Arabidopsis thaliana Adenylosuccinate lyase (At4g18440) [AT4G18440]

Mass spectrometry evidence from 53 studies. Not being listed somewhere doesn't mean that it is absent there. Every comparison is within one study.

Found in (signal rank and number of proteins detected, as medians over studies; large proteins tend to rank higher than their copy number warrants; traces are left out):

- leaf epidermis (Arabidopsis thaliana with Fusarium graminearum) [rank 210 of 3600 (1 study)]
- leaf epidermis [rank 270 of 3700 (1 study)]
- embryo [rank 330 of 1900 (1 study)]
- cell suspension culture [rank 560 of 4800 (1 study)]
- rosette [rank 480 of 2500 (5 studies, 320 to 1400)]
- leaf [rank 570 of 2500 (13 studies, middle half 330 to 640)]
- shoot [rank 1000 of 4800 (4 studies, 410 to 2700)]
- cultured cells [rank 960 of 3500 (3 studies, 810 to 2800)]
- root [rank 1700 of 7600 (3 studies, 1600 to 2700)]
- whole plant [rank 1300 of 4600 (5 studies, 480 to 1500)]
- seedling [rank 1500 of 4500 (12 studies, middle half 1400 to 1900)]

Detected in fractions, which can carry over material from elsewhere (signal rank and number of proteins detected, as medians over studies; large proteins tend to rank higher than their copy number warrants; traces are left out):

- leaf, ammonium sulfate fraction [rank 180 of 1300 (1 study)]
- leaf, soluble fraction [rank 140 of 790 (1 study)]
- leaf apoplast, apoplastic fluid [rank 210 of 1800 (1 study)]
- leaf, apoplastic fluid [rank 300 of 1300 (1 study)]
- leaf apoplast, apoplastic fluid (Arabidopsis thaliana with Albugo laibachii) [rank 390 of 2000 (1 study)]
- leaf apoplast, apoplastic fluid (Arabidopsis thaliana with Albugo candida) [rank 430 of 2000 (1 study)]
- leaf, membranes [rank 400 of 1500 (1 study)]
- cell suspension culture, soluble fraction [rank 1100 of 6000 (1 study)]

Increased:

- jasmonic acid vs control medium, in chromatin-enriched fraction of 5-day-old etiolated Arabidopsis thaliana Col-0 seedling shoots: quantified only in WT JA (n=2)
- low phosphate with jasmonic acid vs control medium, in chromatin-enriched fraction of 5-day-old etiolated Arabidopsis thaliana Col-0 seedling shoots: quantified only in WT low Pi+JA (n=3)
- jasmonic acid vs control medium, in chromatin-enriched fraction of 5-day-old etiolated Arabidopsis thaliana al6 mutant seedling shoots: quantified only in al6 JA (n=3)
- 24 h white light vs 0 h (etiolated), in whole seedlings of Arabidopsis thaliana Col-0 grown 3 days in the dark: 1.8× (n=3)
- 72 h white light vs 0 h (etiolated), in whole seedlings of Arabidopsis thaliana Col-0 grown 3 days in the dark: 2.3× (n=3)
- 96 h white light vs 0 h (etiolated), in whole seedlings of Arabidopsis thaliana Col-0 grown 3 days in the dark: 2.3× (n=3)
- 150 mM NaCl for 2 days vs untreated, in Col-0, in seedlings of Arabidopsis thaliana Col-0: 1.7× (n=3)
- snap33-1 mutant vs wild type, in 12-day-old Arabidopsis thaliana seedlings: 1.8× (n=3)
- lincomycin vs untreated, in Col-0, in 6-day-old Arabidopsis thaliana Col-0 seedlings: 1.7× (n=3)
- lincomycin vs untreated, in gun1-102 mutant, in 6-day-old Arabidopsis thaliana gun1-102 mutant seedlings: 2.1× (n=3)

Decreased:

- combined high light and chilling stress (72 h) vs control conditions, in Col-0, in rosette leaves of Arabidopsis thaliana Col-0 plants: 1.5× (n=3)
- iron deficiency vs control, in rosette leaves of hydroponically grown Arabidopsis thaliana Col-0 plants: 2.6× (n=4)
- simultaneous copper and iron deficiency vs control, in rosette leaves of hydroponically grown Arabidopsis thaliana Col-0 plants: 2× (n=4)
- amiNAA10 knockdown vs wild type, in leaves of Arabidopsis thaliana: 2.8× (n=3)
- pNHP1 line vs wild type, in leaves of 28-day-old Arabidopsis thaliana plants: 2.6× (n=3)
- pNHP2 line vs wild type, in leaves of 28-day-old Arabidopsis thaliana plants: 3.1× (n=3)
- gnat7 knockout vs wild type, in rosette leaves of 7-week-old Arabidopsis thaliana Col-0 plants grown in short days: 1.8× (n=4)
- rve4/6/8 mutant vs wild type, both at ZT12, in rosettes of Arabidopsis thaliana plants: 2.3× (n=4)
- carbon starvation vs control with carbon, in atg5 knockout, in Arabidopsis thaliana plants: 1.9× (n=4)
- carbon starvation vs control with carbon, in atg7 knockout, in Arabidopsis thaliana plants: 2× (n=4)
- carbon starvation vs control with carbon, in atg8 nine-gene mutant, in Arabidopsis thaliana plants: 1.7× (n=4)